# Rv2342 – Uncharacterized protein, Mycobacterium tuberculosis [P95238]

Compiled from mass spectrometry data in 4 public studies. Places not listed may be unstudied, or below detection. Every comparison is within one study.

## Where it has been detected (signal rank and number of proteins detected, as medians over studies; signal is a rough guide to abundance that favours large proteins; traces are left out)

• cultured cells | #1200 of 2200 (2 studies, 770 to 1500)

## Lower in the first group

• corramycin (0.125x MIC, 5 d) vs DMSO — Mycobacterium tuberculosis H37Ra cells grown in 7H9 medium with OADC — 1.6× (n=4)
• acid stress pH 4.5 vs pH 6.5 — cell lysate of Mycobacterium tuberculosis clinical isolate S169 cultures — 2.3× (n=3)